# SHARPIN (Sharpin) in Homo sapiens

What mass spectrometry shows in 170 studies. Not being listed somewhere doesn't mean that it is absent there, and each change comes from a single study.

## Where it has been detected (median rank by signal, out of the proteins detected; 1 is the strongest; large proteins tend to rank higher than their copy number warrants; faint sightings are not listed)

jejunal enteroids  rank 1900 of 6700 (1 study)
blastocyst  rank 2200 of 5800 (1 study)
dermal fibroblasts  rank 2400 of 6300 (2 studies, 2200 to 2600)
aortic smooth muscle cells  rank 2300 of 5300 (1 study)
peripheral blood mononuclear cells  rank 2400 of 5500 (2 studies, 1100 to 3700)
EBC-1 cells  rank 3200 of 7100 (1 study)
breast tumor  rank 3100 of 6700 (1 study)
PC-3 cells  rank 3400 of 7500 (5 studies, 2900 to 5900)
VL-17A cells  rank 3000 of 6100 (1 study)
pericytes (Homo sapiens with Severe acute respiratory syndrome coronavirus 2)  rank 3100 of 6500 (1 study)
head and neck squamous cell carcinoma tumor  rank 3700 of 9200 (1 study)
A2780 cells  rank 3300 of 7300 (1 study)
pericytes (Homo sapiens with Human immunodeficiency virus 1 with Severe acute respiratory syndrome coronavirus 2)  rank 3200 of 6500 (1 study)
HMEC-1 cells  rank 2300 of 3300 (1 study)
HT-1080 cells  rank 3800 of 8900 (1 study)
cancer-associated fibroblasts  rank 3200 of 6400 (1 study)
MFM223 and MDA-MB-231 cells  rank 3400 of 6900 (1 study)
pancreas  rank 3300 of 6200 (1 study)
luminal progenitor cells  rank 3300 of 5800 (1 study)
Hs 578T cells  rank 3300 of 5800 (1 study)
bone marrow plasma cells  rank 3300 of 5900 (1 study)
pericytes  rank 3500 of 6500 (1 study)
colorectal tumor  rank 4300 of 10000 (1 study)
A549-ACE2 cells (Homo sapiens with Severe acute respiratory syndrome-related coronavirus)  rank 3400 of 5700 (1 study)
A549-ACE2 cells (Homo sapiens with Severe acute respiratory syndrome coronavirus 2)  rank 3400 of 5700 (1 study)
KBM-7 cells  rank 4000 of 7500 (1 study)
pancreatic islets  rank 3100 of 4700 (1 study)
jejunal enterocytes  rank 3600 of 6200 (1 study)
A549-ACE2 cells  rank 3500 of 5700 (1 study)
colon  rank 3200 of 4800 (1 study)
lymphoma cell lines  rank 4400 of 9100 (1 study)
AsPC-1 cells  rank 3800 of 6700 (1 study)
bronchoalveolar lavage fluid  rank 3200 of 4600 (1 study)
TIG-3 cells  rank 3800 of 6700 (1 study)
Huh7 cells  rank 4200 of 8200 (5 studies, 2900 to 6700)
MIA PaCa-2 cells  rank 3700 of 6100 (1 study)
LNCaP AI cells  rank 3900 of 6700 (1 study)
tumor  rank 3700 of 6200 (1 study)
PANC-1 cells  rank 4200 of 7800 (3 studies, 3100 to 4800)
pancreatic cancer cells  rank 3800 of 6300 (1 study)
cervical squamous cell carcinoma cells  rank 3800 of 6300 (1 study)
pancreatic neuroendocrine neoplasm  rank 4000 of 7000 (1 study)
PSN1 cells  rank 4500 of 8900 (1 study)
22Rv1 cells  rank 4100 of 7300 (1 study)
mammary xenograft tumor (Homo sapiens with Mus musculus)  rank 4400 of 8300 (1 study)
HepG2 cells  rank 4300 of 8000 (6 studies, 2400 to 5400)
1BR3-hTERT cells  rank 4200 of 7400 (1 study)
SW1463 cells  rank 4500 of 8600 (1 study)
A549 cells  rank 4200 of 7400 (9 studies, middle half 3900 to 4500)
bronchial epithelial cells (Homo sapiens with Severe acute respiratory syndrome-related coronavirus)  rank 3600 of 5400 (1 study)
MV4-11 cells  rank 4200 of 7400 (3 studies, 3800 to 5100)
interventricular septum  rank 3600 of 5400 (1 study)
foreskin fibroblasts  rank 4700 of 9000 (1 study)
HFFF-TERT fibroblasts (Homo sapiens with Human betaherpesvirus 5)  rank 4400 of 7800 (1 study)
cholangiocytes  rank 4300 of 7500 (1 study)
A549 cells (Homo sapiens with Simian adenovirus Y25 with Severe acute respiratory syndrome coronavirus 2)  rank 4000 of 6400 (1 study)
bronchial epithelial cells  rank 3700 of 5500 (1 study)
MDA-MB-231 cells  rank 4300 of 7100 (8 studies, middle half 3000 to 5100)
GAMG cells  rank 4400 of 7400 (1 study)
U2OS cells  rank 4600 of 8100 (4 studies, 4400 to 4900)
low-grade serous ovarian carcinoma cell lines  rank 3800 of 5500 (1 study)
HT-29 cells  rank 4700 of 8300 (4 studies, 3700 to 5900)
colon organoids  rank 4400 of 7500 (1 study)
embryoid bodies  rank 5000 of 9500 (1 study)
HUVEC  rank 4900 of 8900 (2 studies, 4000 to 5800)
BT-474 cells  rank 4600 of 8000 (2 studies, 3900 to 5300)
HFFF-TERT fibroblasts (Homo sapiens with human cytomegalovirus)  rank 4400 of 7300 (1 study)
kidney tubular epithelial cells  rank 5000 of 9200 (1 study)
lung  rank 4900 of 8800 (3 studies, 3100 to 6100)
embryonic stem cells  rank 5000 of 9300 (2 studies, 4900 to 5100)
Calu-3 cells (Homo sapiens with Severe acute respiratory syndrome coronavirus 2)  rank 4600 of 7500 (2 studies, 4200 to 4900)
LP-1 cells  rank 4800 of 8100 (1 study)
SH-SY5Y cells  rank 5100 of 9400 (4 studies, 4000 to 6000)
leukemic stem/progenitor cells  rank 4700 of 7800 (1 study)
A-498 cells  rank 4600 of 7400 (1 study)
HCT116 cells  rank 5000 of 8700 (3 studies, 4800 to 7100)
induced pluripotent stem cells  rank 4800 of 8000 (4 studies, 4000 to 5300)
IMR-90 cells  rank 4600 of 7500 (1 study)
urothelial cells  rank 4700 of 7500 (1 study)
cancer cell lines  rank 4500 of 6900 (2 studies, 4000 to 5000)
SW1990 cells  rank 4500 of 7000 (1 study)
ovarian tumor  rank 4900 of 8100 (2 studies, 4000 to 5700)
urothelial cells (Homo sapiens with BK polyomavirus)  rank 4700 of 7500 (1 study)
prefrontal cortex  rank 5000 of 8500 (1 study)
U1 cells (Homo sapiens with Human immunodeficiency virus 1)  rank 4400 of 6400 (1 study)
fibroblasts  rank 4700 of 7300 (1 study)
fibroblasts (Homo sapiens with Murine respirovirus)  rank 4700 of 7300 (1 study)
prostate cancer cells  rank 5400 of 9600 (1 study)
liver sinusoidal endothelial cells  rank 4500 of 6800 (1 study)
glioblastoma cells  rank 5200 of 8700 (2 studies, 4900 to 5400)
iPSC-derived retinal pigment epithelium  rank 4800 of 7600 (1 study)
colon goblet cells  rank 4600 of 6800 (1 study)
SEM cells  rank 5000 of 8100 (1 study)
HaCaT cells  rank 5300 of 9000 (2 studies, 5100 to 5500)
OVCAR-8 cells  rank 4600 of 6600 (1 study)
SK-MEL-28 cells  rank 5800 of 11000 (1 study)
OCI-Ly1 cells  rank 5000 of 7900 (1 study)
Merkel cell carcinoma xenograft tumor (Homo sapiens with Mus musculus)  rank 5800 of 11000 (1 study)
K562 cells  rank 5100 of 8200 (3 studies, 2500 to 5400)
THP-1 cells  rank 4800 of 7100 (1 study)
endothelial colony forming cells  rank 5200 of 8300 (1 study)
RKO cells  rank 4900 of 7400 (1 study)
lentoid bodies  rank 5300 of 8700 (1 study)
MCF-7 cells  rank 5100 of 8000 (5 studies, 4600 to 5700)
GSC456 glioblastoma stem cells  rank 4800 of 7000 (1 study)
Jurkat cells  rank 5200 of 8300 (2 studies, 5000 to 5500)
renal proximal tubular epithelial cells (Homo sapiens with BK polyomavirus)  rank 5000 of 7500 (1 study)
cerebral organoids  rank 5100 of 7800 (1 study)
renal proximal tubular epithelial cells  rank 5000 of 7500 (1 study)
MEL202 R625G-DEG cells  rank 5100 of 7900 (1 study)
mesenchymal stem cells  rank 5000 of 7500 (1 study)
T-ALL cells  rank 5100 of 7500 (1 study)
blood outgrowth endothelial cells  rank 5400 of 8300 (1 study)
NALM-6 cells  rank 5300 of 8100 (1 study)
MCF10A cells  rank 5400 of 8400 (2 studies, 5100 to 5700)
melanoma cells  rank 5100 of 7400 (1 study)
LS180 cells  rank 6100 of 11000 (1 study)
D283 Med cells  rank 5800 of 9600 (1 study)
mobilized peripheral blood CD34+ cells  rank 5400 of 8300 (1 study)
A549 cells (Homo sapiens with Influenza A virus)  rank 5600 of 8800 (2 studies, 5100 to 6200)
cardiac endothelial cells  rank 5500 of 8400 (1 study)
cultured cancer cells  rank 5500 of 8300 (1 study)
iPSC-derived cardiomyocytes  rank 6300 of 11000 (1 study)
brain endothelial cells  rank 5600 of 8500 (1 study)
HEK293 cells  rank 5800 of 9100 (4 studies, 4000 to 6200)
aortic endothelial cells  rank 5700 of 8600 (1 study)
MD55A3 cells  rank 5400 of 7700 (1 study)
OPM-2 cells  rank 5500 of 8100 (1 study)
lung endothelial cells  rank 5700 of 8500 (1 study)
JJN-3 cells  rank 5700 of 8400 (1 study)
iPSC-derived dopaminergic neurons  rank 5900 of 8800 (1 study)
1321N1 cells  rank 6500 of 11000 (1 study)
DLD-1 cells  rank 6100 of 9300 (2 studies)
liver endothelial cells  rank 5800 of 8400 (1 study)
MDA-MB-468 cells  rank 6600 of 11000 (1 study)
ARPE-19 cells  rank 5800 of 8300 (1 study)

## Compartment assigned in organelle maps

cytosol  U2OS cells, HEK293 cells, SGBS preadipocytes

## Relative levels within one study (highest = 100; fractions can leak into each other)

haematopoietic and lymphoid cancer cell lines 100, pleura cancer cell lines 85, autonomic ganglia cancer cell lines 84, stomach cancer cell lines 83, down to endometrium cancer cell lines 37
HCC1937 cells 100, SK-BR-3 cells 67, BT-549 cells 67, HCC1187 cells 65, down to LCC2 cells 47
HCC1419 cells 100, T47D cells 62, MDA-MB-157 cells 55, BT-20 cells 51, down to HCC38 cells 39
HCC1937 cells 100, BT-549 cells 50, MDA-MB-453 cells 48, SUM185PE cells 42, down to HCC1599 cells 26
HepG2 cells 100, Huh7 cells 100, SNU-182 cells 45, HLF cells 43, down to HuH-6 cells 1
PANC-1 cells 100, AsPC-1 cells 70, MIA PaCa-2 cells 60, SW1990 cells 40, down to Panc 10.05 cells 9
HepG2 cells 100, Huh7 cells 99, SNU-182 cells 45, HLE cells 43, down to Huh-6 cells 1

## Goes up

human Calu-3 cells; SARS-CoV-2 infection (24 h) vs mock: 1.6× (n=3)
human HEK293T cells; chronic heat stress 39 °C for 4 days vs 37 °C, Hsp90α knockout: 1.8× (n=3)
human HEK293T cells; chronic heat stress 39 °C for 4 days vs 37 °C, Hsp90β knockout: 1.9× (n=3)
human iPSC-derived cells carrying doxycycline-inducible NGN2, cultured feeder-free; day 14 of neuronal induction vs undifferentiated iPSCs: 2.1× (n=3)
human KOLF2.1J iPSCs differentiated into neurons in culture; day 14 of neuronal differentiation vs undifferentiated iPSCs: 2× (n=5)
human KOLF2.1J iPSCs differentiated into neurons in culture; day 21 of neuronal differentiation vs undifferentiated iPSCs: 2.3× (n=5)
liver tissue from patients with hepatocellular carcinoma; hepatocellular carcinoma tumor vs adjacent non-tumor tissue: 1.9× (n=124)
human PC3 prostate cancer cells vs human RWPE-1 benign prostate epithelial cells; PC3 prostate cancer cells vs benign RWPE-1 cells, both in MEM: 3× (n=3)
human ReNcell neural stem cells differentiated into neurons; day 8 vs day 0 of neuronal induction, 2D culture: 1.7× (n=2)
human SH-SY5Y neuroblastoma cells; heterozygous USP7 knockout vs wild type, differentiated: 2.9× (n=3)
human SKOV3-IP1 ovarian cancer cells; 500 nM decitabine vs untreated: 2.4× (n=3)

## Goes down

human A375 melanoma cells; CR-1-31-B (10 nM, 36 h) vs DMSO: 1.9× (n=4)
primary B cells isolated from human peripheral blood and cultured; EBV infection (4 days) vs uninfected: 1.6× (n=3)
embryoid bodies differentiated from human hi12 iPSCs vs human hi12 induced pluripotent stem cells; embryoid bodies vs iPSCs: 1.4× (n=3)
human HCT116 colorectal cancer cells; BRG1 knockout after 8 months vs early time point: 1.3× (n=2)
human hiPSC-derived Ngn2-induced neurons vs human hiPSCs; Ngn2-induced neurons (18 days) vs hiPSCs: 4.9× (n=2)
human induced pluripotent stem cells 201B7 vs human dermal fibroblasts HDF1388 in culture; iPSC 201B7 vs parental dermal fibroblasts: 2.3× (n=3)
human Ff-I01 iPSCs differentiated into hepatocyte-like cells in 2D culture; day 7 of differentiation vs day 0 iPSCs: 1.7× (n=3)
human MCF7 breast cancer cells; tamoxifen-resistant (TAMR) vs parental, both serum-starved and unstimulated: 1.6× (n=3)

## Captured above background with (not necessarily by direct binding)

affinity enrichments from human HEK293 cell extracts; ubiquitin bait vs empty beads: quantified only in Ub (n=3)
TNF receptor complexes pulled down with TNF from human melanoma cells; biotinylated TNF pulldown vs unlabeled TNF control: 46× (n=3)
affinity enrichments from human SH-SY5Y cell extracts; ubiquitin bait vs empty beads: quantified only in Ub (n=3)

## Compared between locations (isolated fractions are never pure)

Homo sapiens CD4+ T cells; nucleus vs cytosol, resting cells: 2.2× lower (n=3)
Homo sapiens CD4+ T cells; membrane/organelle fraction vs cytosol, resting cells: 2.1× lower (n=3)
Homo sapiens; foreskin fibroblasts vs HS980 embryonic stem cells: 1.4× higher (n=3)
human HEK293T cells expressing cleavable epitope-tagged SEC61b; microsomes vs cell lysate: 4.2× higher (n=3)
Homo sapiens; HepG2 cells vs PH5CH hepatocytes: 3.3× higher (n=3)

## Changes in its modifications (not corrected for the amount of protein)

K189 ubiquitylation (GlyGly on lysine) (Q9H0F6): left atrial appendage tissue of patients undergoing cardiac valve surgery; atrial fibrillation vs sinus rhythm: 2.9× higher (n=3)
K318 ubiquitination (GlyGly on lysine) (Q9H0F6): human HepG2 cells stably transduced with lentivirus; serpinc1 overexpression vs control lentivirus: 2.1× higher (n=3)
S165 phosphorylation (Q9H0F6): human BL-2 Burkitt lymphoma cells; 30 min anti-IgM stimulation vs unstimulated, both with DMSO solvent: 1.7× higher (n=2)
S165 phosphorylation (Q9H0F6): washed blood platelets from healthy adult volunteers; CRP-XL (10 µg/ml, 5 min) vs resting: 1.5× higher (n=5)
S165 phosphorylation (Q9H0F6): human NCI-H358 lung cancer cells; MRTX1257 (24 h) vs DMSO: 1.4× lower (n=4)
S165 phosphorylation (Q9H0F6): human OE19 oesophageal adenocarcinoma cells; lapatinib (24 h) vs DMSO: 1.9× lower (n=3)
S165 phosphorylation (Q9H0F6): human skin-derived mast cells cultured from skin; SCF (8 min) vs untreated: 2.2× higher (n=3)
S165 phosphorylation (Q9H0F6): human skin-derived mast cells cultured from skin; SCF (30 min) vs untreated: 2.8× higher (n=3)
S165 phosphorylation (Q9H0F6): human skin-derived mast cells cultured from foreskin tissue; SCF (8 min) vs untreated: 2.2× higher (n=3)
S165 phosphorylation (Q9H0F6): human skin-derived mast cells cultured from foreskin tissue; SCF (30 min) vs untreated: 2.8× higher (n=3)
S165 phosphorylation (Q9H0F6): human SU-DHL-4 cells; additional 10% serum (10 min) vs untreated: 1.7× lower (n=4)
S312 phosphorylation (Q9H0F6): human PANC-1 pancreatic carcinoma cells; vvDD-IL2 vaccinia virus infection vs mock: 1.7× lower (n=4)